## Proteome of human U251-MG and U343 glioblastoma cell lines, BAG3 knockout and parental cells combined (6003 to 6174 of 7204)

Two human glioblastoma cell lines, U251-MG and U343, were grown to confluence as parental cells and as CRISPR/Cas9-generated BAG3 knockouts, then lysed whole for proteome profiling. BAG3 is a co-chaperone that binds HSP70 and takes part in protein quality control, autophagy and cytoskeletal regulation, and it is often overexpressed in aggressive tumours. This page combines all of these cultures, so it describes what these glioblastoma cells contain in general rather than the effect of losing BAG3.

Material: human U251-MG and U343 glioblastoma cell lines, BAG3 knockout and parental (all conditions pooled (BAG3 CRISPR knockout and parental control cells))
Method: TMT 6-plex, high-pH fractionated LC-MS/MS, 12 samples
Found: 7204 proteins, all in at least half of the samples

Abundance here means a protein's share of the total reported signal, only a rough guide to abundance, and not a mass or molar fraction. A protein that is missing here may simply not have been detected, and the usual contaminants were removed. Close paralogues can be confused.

{"gene": "TRIM13", "name": "E3 ubiquitin-protein ligase TRIM13", "abundance (ppm)": 10, "detected in": "6/12"}
{"gene": "APTX", "name": "Aprataxin", "abundance (ppm)": 10, "detected in": "12/12"}
{"gene": "SKA1", "name": "SKA complex subunit 1", "abundance (ppm)": 10, "detected in": "12/12"}
{"gene": "KIF18A", "name": "Kinesin-like protein KIF18A", "abundance (ppm)": 10, "detected in": "6/12"}
{"gene": "ATG13", "name": "Autophagy-related protein 13", "abundance (ppm)": 10, "detected in": "6/12"}
{"gene": "DYNC1I1", "name": "Cytoplasmic dynein 1 intermediate chain 1", "abundance (ppm)": 10, "detected in": "6/12"}
{"gene": "PLEKHA5", "name": "Pleckstrin homology domain-containing family A member 5", "abundance (ppm)": 10, "detected in": "6/12"}
{"gene": "CST3", "name": "Cystatin-C", "abundance (ppm)": 10, "detected in": "6/12"}
{"gene": "MPDU1", "name": "Mannose-P-dolichol utilization defect 1 protein", "abundance (ppm)": 10, "detected in": "6/12"}
{"gene": "BCAS3", "name": "BCAS3 microtubule associated cell migration factor", "abundance (ppm)": 10, "detected in": "12/12"}
{"gene": "CLP1", "name": "Polyribonucleotide 5'-hydroxyl-kinase Clp1", "abundance (ppm)": 10, "detected in": "12/12"}
{"gene": "TAF4", "name": "Transcription initiation factor TFIID subunit 4", "abundance (ppm)": 9.9, "detected in": "12/12"}
{"gene": "ARHGAP31", "name": "Rho GTPase-activating protein 31", "abundance (ppm)": 9.9, "detected in": "6/12"}
{"gene": "SFT2D3", "name": "Vesicle transport protein SFT2C", "abundance (ppm)": 9.9, "detected in": "6/12"}
{"gene": "ATRIP", "name": "ATR-interacting protein", "abundance (ppm)": 9.9, "detected in": "12/12"}
{"gene": "SPIRE1", "name": "Protein spire homolog 1", "abundance (ppm)": 9.9, "detected in": "12/12"}
{"gene": "CD99", "name": "CD99 antigen", "abundance (ppm)": 9.9, "detected in": "6/12"}
{"gene": "HPS5", "name": "BLOC-2 complex member HPS5", "abundance (ppm)": 9.9, "detected in": "12/12"}
{"gene": "GLCCI1", "name": "Glucocorticoid-induced transcript 1 protein", "abundance (ppm)": 9.9, "detected in": "6/12"}
{"gene": "RAB30", "name": "Ras-related protein Rab-30", "abundance (ppm)": 9.9, "detected in": "11/12"}
{"gene": "NCOA1", "name": "Nuclear receptor coactivator 1", "abundance (ppm)": 9.9, "detected in": "12/12"}
{"gene": "ADARB1", "name": "Double-stranded RNA-specific editase 1", "abundance (ppm)": 9.8, "detected in": "12/12"}
{"gene": "FMNL3", "name": "Formin-like protein 3", "abundance (ppm)": 9.8, "detected in": "12/12"}
{"gene": "MAPK7", "name": "Mitogen-activated protein kinase 7", "abundance (ppm)": 9.8, "detected in": "12/12"}
{"gene": "MAST4", "name": "Microtubule-associated serine/threonine-protein kinase 4", "abundance (ppm)": 9.8, "detected in": "12/12"}
{"gene": "ARHGAP23", "name": "Rho GTPase-activating protein 23", "abundance (ppm)": 9.8, "detected in": "12/12"}
{"gene": "DENND1B", "name": "DENN domain-containing protein 1B", "abundance (ppm)": 9.8, "detected in": "6/12"}
{"gene": "SMAD2", "name": "Mothers against decapentaplegic homolog 2", "abundance (ppm)": 9.8, "detected in": "12/12"}
{"gene": "LAYN", "name": "Layilin", "abundance (ppm)": 9.8, "detected in": "6/12"}
{"gene": "ODF2", "name": "Outer dense fiber protein 2", "abundance (ppm)": 9.8, "detected in": "12/12"}
{"gene": "KANSL2", "name": "KAT8 regulatory NSL complex subunit 2", "abundance (ppm)": 9.7, "detected in": "12/12"}
{"gene": "BACE2", "name": "Beta-secretase 2", "abundance (ppm)": 9.7, "detected in": "12/12"}
{"gene": "ZNF580", "name": "Zinc finger protein 580", "abundance (ppm)": 9.7, "detected in": "6/12"}
{"gene": "SGPP1", "name": "Sphingosine-1-phosphate phosphatase 1", "abundance (ppm)": 9.7, "detected in": "12/12"}
{"gene": "BAZ2B", "name": "Bromodomain adjacent to zinc finger domain protein 2B", "abundance (ppm)": 9.7, "detected in": "12/12"}
{"gene": "HSD17B2", "name": "17-beta-hydroxysteroid dehydrogenase type 2", "abundance (ppm)": 9.7, "detected in": "6/12"}
{"gene": "PLXNA2", "name": "Plexin-A2", "abundance (ppm)": 9.7, "detected in": "12/12"}
{"gene": "HSD17B11", "name": "Estradiol 17-beta-dehydrogenase 11", "abundance (ppm)": 9.6, "detected in": "6/12"}
{"gene": "ZNF423", "name": "Zinc finger protein 423", "abundance (ppm)": 9.6, "detected in": "6/12"}
{"gene": "DTWD2", "name": "tRNA-uridine aminocarboxypropyltransferase 2", "abundance (ppm)": 9.6, "detected in": "6/12"}
{"gene": "SNTA1", "name": "Alpha-1-syntrophin", "abundance (ppm)": 9.6, "detected in": "6/12"}
{"gene": "ZNF609", "name": "Zinc finger protein 609", "abundance (ppm)": 9.6, "detected in": "6/12"}
{"gene": "PPP6R2", "name": "Serine/threonine-protein phosphatase 6 regulatory subunit 2", "abundance (ppm)": 9.6, "detected in": "12/12"}
{"gene": "TACC2", "name": "Transforming acidic coiled-coil-containing protein 2", "abundance (ppm)": 9.6, "detected in": "12/12"}
{"gene": "DYNLT3", "name": "Dynein light chain Tctex-type 3", "abundance (ppm)": 9.6, "detected in": "12/12"}
{"gene": "SEMA4B", "name": "Semaphorin-4B", "abundance (ppm)": 9.6, "detected in": "6/12"}
{"gene": "SPINDOC", "name": "Spindlin interactor and repressor of chromatin-binding protein", "abundance (ppm)": 9.6, "detected in": "12/12"}
{"gene": "ZNF787", "name": "Zinc finger protein 787", "abundance (ppm)": 9.5, "detected in": "12/12"}
{"gene": "IFT172", "name": "Intraflagellar transport protein 172 homolog", "abundance (ppm)": 9.5, "detected in": "12/12"}
{"gene": "TCEAL3/TCEAL6/TCEAL5", "name": "Transcription elongation factor A protein-like 3", "abundance (ppm)": 9.5, "detected in": "12/12"}
{"gene": "TEAD1", "name": "Transcriptional enhancer factor TEF-1", "abundance (ppm)": 9.5, "detected in": "12/12"}
{"gene": "RIC1", "name": "Guanine nucleotide exchange factor subunit RIC1", "abundance (ppm)": 9.5, "detected in": "6/12"}
{"gene": "MAPKAPK3", "name": "MAP kinase-activated protein kinase 3", "abundance (ppm)": 9.5, "detected in": "12/12"}
{"gene": "MTF2", "name": "Metal-response element-binding transcription factor 2", "abundance (ppm)": 9.5, "detected in": "12/12"}
{"gene": "MAP3K6", "name": "Mitogen-activated protein kinase kinase kinase 6", "abundance (ppm)": 9.5, "detected in": "12/12"}
{"gene": "CASTOR2", "name": "Cytosolic arginine sensor for mTORC1 subunit 2", "abundance (ppm)": 9.5, "detected in": "12/12"}
{"gene": "TP73", "name": "Tumor protein p73", "abundance (ppm)": 9.5, "detected in": "6/12"}
{"gene": "MTMR3", "name": "Phosphatidylinositol-3,5-bisphosphate 3-phosphatase MTMR3", "abundance (ppm)": 9.5, "detected in": "12/12"}
{"gene": "DNAH10", "name": "Dynein axonemal heavy chain 10", "abundance (ppm)": 9.5, "detected in": "12/12"}
{"gene": "SYNJ1", "name": "Synaptojanin-1", "abundance (ppm)": 9.4, "detected in": "12/12"}
{"gene": "LARP1B", "name": "La-related protein 1B", "abundance (ppm)": 9.4, "detected in": "12/12"}
{"gene": "ERG28", "name": "Ergosterol biosynthetic protein 28 homolog", "abundance (ppm)": 9.4, "detected in": "12/12"}
{"gene": "IFT46", "name": "Intraflagellar transport protein 46 homolog", "abundance (ppm)": 9.4, "detected in": "12/12"}
{"gene": "NRGN", "name": "Neurogranin", "abundance (ppm)": 9.4, "detected in": "12/12"}
{"gene": "KMT2D", "name": "Histone-lysine N-methyltransferase 2D", "abundance (ppm)": 9.4, "detected in": "12/12"}
{"gene": "FAM89B", "name": "Leucine repeat adapter protein 25", "abundance (ppm)": 9.4, "detected in": "12/12"}
{"gene": "ZFAND2B", "name": "AN1-type zinc finger protein 2B", "abundance (ppm)": 9.4, "detected in": "6/12"}
{"gene": "CLK2", "name": "Dual specificity protein kinase CLK2", "abundance (ppm)": 9.4, "detected in": "12/12"}
{"gene": "TTC8", "name": "Tetratricopeptide repeat protein 8", "abundance (ppm)": 9.4, "detected in": "6/12"}
{"gene": "KCNN4", "name": "Intermediate conductance calcium-activated potassium channel protein 4", "abundance (ppm)": 9.4, "detected in": "6/12"}
{"gene": "KIF7", "name": "Kinesin-like protein KIF7", "abundance (ppm)": 9.4, "detected in": "12/12"}
{"gene": "ORC1", "name": "Origin recognition complex subunit 1", "abundance (ppm)": 9.4, "detected in": "12/12"}
{"gene": "COL4A2", "name": "Collagen alpha-2(IV) chain", "abundance (ppm)": 9.4, "detected in": "6/12"}
{"gene": "CMC2", "name": "COX assembly mitochondrial protein 2 homolog", "abundance (ppm)": 9.4, "detected in": "6/12"}
{"gene": "SEC61G", "name": "Protein transport protein Sec61 subunit gamma", "abundance (ppm)": 9.4, "detected in": "12/12"}
{"gene": "CYTH3", "name": "Cytohesin-3", "abundance (ppm)": 9.3, "detected in": "6/12"}
{"gene": "TRIM3", "name": "Tripartite motif-containing protein 3", "abundance (ppm)": 9.3, "detected in": "12/12"}
{"gene": "RMI1", "name": "RecQ-mediated genome instability protein 1", "abundance (ppm)": 9.3, "detected in": "6/12"}
{"gene": "MT-ND1", "name": "NADH-ubiquinone oxidoreductase chain 1", "abundance (ppm)": 9.3, "detected in": "12/12"}
{"gene": "ADCY9", "name": "Adenylate cyclase type 9", "abundance (ppm)": 9.3, "detected in": "6/12"}
{"gene": "C18orf21", "name": "UPF0711 protein C18orf21", "abundance (ppm)": 9.3, "detected in": "12/12"}
{"gene": "SIRT5", "name": "NAD-dependent protein deacylase sirtuin-5, mitochondrial", "abundance (ppm)": 9.3, "detected in": "12/12"}
{"gene": "SECISBP2L", "name": "Selenocysteine insertion sequence-binding protein 2-like", "abundance (ppm)": 9.3, "detected in": "12/12"}
{"gene": "SGO2", "name": "Shugoshin 2", "abundance (ppm)": 9.3, "detected in": "6/12"}
{"gene": "SCML2", "name": "Sex comb on midleg-like protein 2", "abundance (ppm)": 9.3, "detected in": "12/12"}
{"gene": "CLN8", "name": "Protein CLN8", "abundance (ppm)": 9.3, "detected in": "12/12"}
{"gene": "PLPP6", "name": "Polyisoprenoid diphosphate/phosphate phosphohydrolase PLPP6", "abundance (ppm)": 9.2, "detected in": "12/12"}
{"gene": "NEK4", "name": "Serine/threonine-protein kinase Nek4", "abundance (ppm)": 9.2, "detected in": "12/12"}
{"gene": "ARNT2", "name": "Aryl hydrocarbon receptor nuclear translocator 2", "abundance (ppm)": 9.2, "detected in": "6/12"}
{"gene": "ECE2", "name": "Endothelin-converting enzyme 2", "abundance (ppm)": 9.2, "detected in": "12/12"}
{"gene": "ALG13", "name": "UDP-N-acetylglucosamine transferase subunit ALG13", "abundance (ppm)": 9.2, "detected in": "12/12"}
{"gene": "CBLL1", "name": "E3 ubiquitin-protein ligase Hakai", "abundance (ppm)": 9.2, "detected in": "12/12"}
{"gene": "DYNC2I2", "name": "Cytoplasmic dynein 2 intermediate chain 2", "abundance (ppm)": 9.2, "detected in": "12/12"}
{"gene": "ULK1", "name": "Serine/threonine-protein kinase ULK1", "abundance (ppm)": 9.2, "detected in": "6/12"}
{"gene": "CCM2", "name": "Cerebral cavernous malformations 2 protein", "abundance (ppm)": 9.2, "detected in": "6/12"}
{"gene": "CCDC174", "name": "Coiled-coil domain-containing protein 174", "abundance (ppm)": 9.2, "detected in": "12/12"}
{"gene": "BUD13", "name": "BUD13 homolog", "abundance (ppm)": 9.1, "detected in": "6/12"}
{"gene": "DCAF15", "name": "DDB1- and CUL4-associated factor 15", "abundance (ppm)": 9.1, "detected in": "6/12"}
{"gene": "ERCC5", "name": "DNA excision repair protein ERCC-5", "abundance (ppm)": 9.1, "detected in": "6/12"}
{"gene": "NSD1", "name": "Histone-lysine N-methyltransferase, H3 lysine-36 specific", "abundance (ppm)": 9.1, "detected in": "6/12"}
{"gene": "GGA1", "name": "ADP-ribosylation factor-binding protein GGA1", "abundance (ppm)": 9.1, "detected in": "12/12"}
{"gene": "REL", "name": "Proto-oncogene c-Rel", "abundance (ppm)": 9.1, "detected in": "6/12"}
{"gene": "ALKBH1", "name": "Nucleic acid dioxygenase ALKBH1", "abundance (ppm)": 9.1, "detected in": "12/12"}
{"gene": "LIMK1", "name": "LIM domain kinase 1", "abundance (ppm)": 9.1, "detected in": "12/12"}
{"gene": "SGCB", "name": "Beta-sarcoglycan", "abundance (ppm)": 9.1, "detected in": "9/12"}
{"gene": "SHKBP1", "name": "SH3KBP1-binding protein 1", "abundance (ppm)": 9.1, "detected in": "12/12"}
{"gene": "BCL11B", "name": "B-cell lymphoma/leukemia 11B", "abundance (ppm)": 9.1, "detected in": "6/12"}
{"gene": "CMTM4", "name": "CKLF-like MARVEL transmembrane domain-containing protein 4", "abundance (ppm)": 9.1, "detected in": "12/12"}
{"gene": "IRF5", "name": "Interferon regulatory factor 5", "abundance (ppm)": 9.1, "detected in": "6/12"}
{"gene": "PLPP1", "name": "Phospholipid phosphatase 1", "abundance (ppm)": 9.1, "detected in": "12/12"}
{"gene": "SGF29", "name": "SAGA-associated factor 29", "abundance (ppm)": 9, "detected in": "8/12"}
{"gene": "EAPP", "name": "E2F-associated phosphoprotein", "abundance (ppm)": 9, "detected in": "12/12"}
{"gene": "NTHL1", "name": "Endonuclease III-like protein 1", "abundance (ppm)": 9, "detected in": "6/12"}
{"gene": "RRN3", "name": "RNA polymerase I-specific transcription initiation factor RRN3", "abundance (ppm)": 9, "detected in": "6/12"}
{"gene": "GALNT17", "name": "Polypeptide N-acetylgalactosaminyltransferase 17", "abundance (ppm)": 9, "detected in": "6/12"}
{"gene": "CLUAP1", "name": "Clusterin-associated protein 1", "abundance (ppm)": 9, "detected in": "6/12"}
{"gene": "TUBGCP4", "name": "Gamma-tubulin complex component 4", "abundance (ppm)": 9, "detected in": "12/12"}
{"gene": "PTBP2", "name": "Polypyrimidine tract-binding protein 2", "abundance (ppm)": 9, "detected in": "12/12"}
{"gene": "RTKN", "name": "Rhotekin", "abundance (ppm)": 9, "detected in": "12/12"}
{"gene": "PEX3", "name": "Peroxisomal biogenesis factor 3", "abundance (ppm)": 9, "detected in": "12/12"}
{"gene": "LIMK2", "name": "LIM domain kinase 2", "abundance (ppm)": 9, "detected in": "6/12"}
{"gene": "ITPKC", "name": "Inositol-trisphosphate 3-kinase C", "abundance (ppm)": 9, "detected in": "12/12"}
{"gene": "TIMM10B", "name": "Mitochondrial import inner membrane translocase subunit Tim10 B", "abundance (ppm)": 8.9, "detected in": "12/12"}
{"gene": "HLA-B", "name": "HLA class I histocompatibility antigen, B alpha chain", "abundance (ppm)": 8.9, "detected in": "6/12"}
{"gene": "FAM76B", "name": "Protein FAM76B", "abundance (ppm)": 8.9, "detected in": "12/12"}
{"gene": "TECPR1", "name": "Tectonin beta-propeller repeat-containing protein 1", "abundance (ppm)": 8.9, "detected in": "12/12"}
{"gene": "ESRRA", "name": "Steroid hormone receptor ERR1", "abundance (ppm)": 8.9, "detected in": "12/12"}
{"gene": "SUCO", "name": "SUN domain-containing ossification factor", "abundance (ppm)": 8.9, "detected in": "12/12"}
{"gene": "DENND2B", "name": "DENN domain-containing protein 2B", "abundance (ppm)": 8.9, "detected in": "6/12"}
{"gene": "TSTD1", "name": "Thiosulfate:glutathione sulfurtransferase", "abundance (ppm)": 8.9, "detected in": "6/12"}
{"gene": "RAD17", "name": "Cell cycle checkpoint protein RAD17", "abundance (ppm)": 8.8, "detected in": "12/12"}
{"gene": "CAAP1", "name": "Caspase activity and apoptosis inhibitor 1", "abundance (ppm)": 8.8, "detected in": "8/12"}
{"gene": "SERINC5", "name": "Serine incorporator 5", "abundance (ppm)": 8.8, "detected in": "12/12"}
{"gene": "ARLN", "name": "Sarcoplasmic/endoplasmic reticulum calcium ATPase regulator ARLN", "abundance (ppm)": 8.8, "detected in": "6/12"}
{"gene": "IFT80", "name": "Intraflagellar transport protein 80 homolog", "abundance (ppm)": 8.8, "detected in": "12/12"}
{"gene": "CSNK1G3", "name": "Casein kinase I isoform gamma-3", "abundance (ppm)": 8.8, "detected in": "6/12"}
{"gene": "RAD51", "name": "DNA repair protein RAD51 homolog 1", "abundance (ppm)": 8.8, "detected in": "12/12"}
{"gene": "SMIM20", "name": "Small integral membrane protein 20", "abundance (ppm)": 8.8, "detected in": "12/12"}
{"gene": "RADX", "name": "RPA-related protein RADX", "abundance (ppm)": 8.8, "detected in": "12/12"}
{"gene": "VAMP5", "name": "Vesicle-associated membrane protein 5", "abundance (ppm)": 8.8, "detected in": "6/12"}
{"gene": "PRKAR1B", "name": "cAMP-dependent protein kinase type I-beta regulatory subunit", "abundance (ppm)": 8.7, "detected in": "12/12"}
{"gene": "RIGI", "name": "Antiviral innate immune response receptor RIG-I", "abundance (ppm)": 8.7, "detected in": "6/12"}
{"gene": "PPP1R35", "name": "Protein phosphatase 1 regulatory subunit 35", "abundance (ppm)": 8.7, "detected in": "12/12"}
{"gene": "TARS3", "name": "Threonine--tRNA ligase 2, cytoplasmic", "abundance (ppm)": 8.7, "detected in": "6/12"}
{"gene": "TBC1D2B", "name": "TBC1 domain family member 2B", "abundance (ppm)": 8.7, "detected in": "12/12"}
{"gene": "ATAD2B", "name": "ATPase family AAA domain-containing protein 2B", "abundance (ppm)": 8.6, "detected in": "12/12"}
{"gene": "NLGN4Y/NLGN4X", "name": "Neuroligin-4, Y-linked", "abundance (ppm)": 8.6, "detected in": "6/12"}
{"gene": "RBM23", "name": "Probable RNA-binding protein 23", "abundance (ppm)": 8.6, "detected in": "6/12"}
{"gene": "ANGEL2", "name": "Protein angel homolog 2", "abundance (ppm)": 8.6, "detected in": "12/12"}
{"gene": "BLOC1S2", "name": "Biogenesis of lysosome-related organelles complex 1 subunit 2", "abundance (ppm)": 8.6, "detected in": "12/12"}
{"gene": "RAB11A", "name": "Ras-related protein Rab-11A", "abundance (ppm)": 8.6, "detected in": "12/12"}
{"gene": "C1orf226", "name": "Uncharacterized protein C1orf226", "abundance (ppm)": 8.6, "detected in": "12/12"}
{"gene": "STXBP4", "name": "Syntaxin-binding protein 4", "abundance (ppm)": 8.6, "detected in": "12/12"}
{"gene": "CIAO2A", "name": "Cytosolic iron-sulfur assembly component 2A", "abundance (ppm)": 8.6, "detected in": "12/12"}
{"gene": "GXYLT1", "name": "Glucoside xylosyltransferase 1", "abundance (ppm)": 8.5, "detected in": "12/12"}
{"gene": "NOCT", "name": "Nocturnin", "abundance (ppm)": 8.5, "detected in": "12/12"}
{"gene": "SLC7A6", "name": "Y+L amino acid transporter 2", "abundance (ppm)": 8.5, "detected in": "6/12"}
{"gene": "GBA2", "name": "Non-lysosomal glucosylceramidase", "abundance (ppm)": 8.5, "detected in": "6/12"}
{"gene": "DNAJC30", "name": "DnaJ homolog subfamily C member 30, mitochondrial", "abundance (ppm)": 8.5, "detected in": "12/12"}
{"gene": "CYP2U1", "name": "Cytochrome P450 2U1", "abundance (ppm)": 8.5, "detected in": "6/12"}
{"gene": "REV3L", "name": "DNA polymerase zeta catalytic subunit", "abundance (ppm)": 8.4, "detected in": "6/12"}
{"gene": "ZNF384", "name": "Zinc finger protein 384", "abundance (ppm)": 8.4, "detected in": "12/12"}
{"gene": "TUBB4A", "name": "Tubulin beta-4A chain", "abundance (ppm)": 8.4, "detected in": "12/12"}
{"gene": "CINP", "name": "Cyclin-dependent kinase 2-interacting protein", "abundance (ppm)": 8.4, "detected in": "12/12"}
{"gene": "GFRA1", "name": "GDNF family receptor alpha-1", "abundance (ppm)": 8.4, "detected in": "6/12"}
{"gene": "CLK3", "name": "Dual specificity protein kinase CLK3", "abundance (ppm)": 8.4, "detected in": "12/12"}
{"gene": "PDE4D", "name": "3',5'-cyclic-AMP phosphodiesterase 4D", "abundance (ppm)": 8.4, "detected in": "6/12"}
{"gene": "SLIT3", "name": "Slit homolog 3 protein", "abundance (ppm)": 8.4, "detected in": "12/12"}
{"gene": "ULK3", "name": "Serine/threonine-protein kinase ULK3", "abundance (ppm)": 8.4, "detected in": "12/12"}
{"gene": "FLCN", "name": "Folliculin", "abundance (ppm)": 8.4, "detected in": "6/12"}
{"gene": "LYRM2", "name": "LYR motif-containing protein 2", "abundance (ppm)": 8.3, "detected in": "6/12"}
{"gene": "GEN1", "name": "Flap endonuclease GEN homolog 1", "abundance (ppm)": 8.3, "detected in": "6/12"}